## Sus scrofa ZNF207 Zinc finger protein 207

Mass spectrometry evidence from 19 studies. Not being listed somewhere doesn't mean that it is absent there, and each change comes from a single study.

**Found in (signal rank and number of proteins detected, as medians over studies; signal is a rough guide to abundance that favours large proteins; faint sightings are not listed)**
• pancreatic ductal organoids: #930 of 8300 (1 study)
• pancreas: #1400 of 6500 (2 studies, 970 to 1800)
• lung: #1200 of 4600 (1 study)
• caudate nucleus: #1300 of 5100 (1 study)
• longissimus dorsi muscle: #1400 of 5100 (1 study)
• peripheral blood mononuclear cells: #1100 of 2800 (1 study)
• pituitary gland: #1600 of 6400 (1 study)
• lung: #1600 of 4200 (2 studies, 1400 to 1900)
• liver: #1900 of 5600 (1 study)
• airway leukocytes: #1300 of 2400 (1 study)
• right ventricle: #2000 of 5000 (1 study)
• granulosa cells: #1600 of 3100 (1 study)
• right atrium: #2100 of 5200 (1 study)
• kidney: #1700 of 3300 (1 study)
• left atrium: #2200 of 5200 (1 study)
• proximal colon: #1800 of 3500 (1 study)
• lung lower lobe: #1800 of 3200 (1 study)
• endometrium: #2300 of 5100 (1 study)
• left ventricle: #2200 of 5000 (1 study)
• skeletal muscle: #1900 of 3000 (1 study)
• anterior pituitary cells: #3600 of 6400 (1 study)

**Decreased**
• 6 months vs 0 months old, large-body Lijiang pigs — longissimus dorsi muscle of large-body Lijiang pigs — 4.1-fold (n=3)
• 6 months vs 0 months old, small-body Lijiang pigs — longissimus dorsi muscle of small-body Lijiang pigs — 2.5-fold (n=3)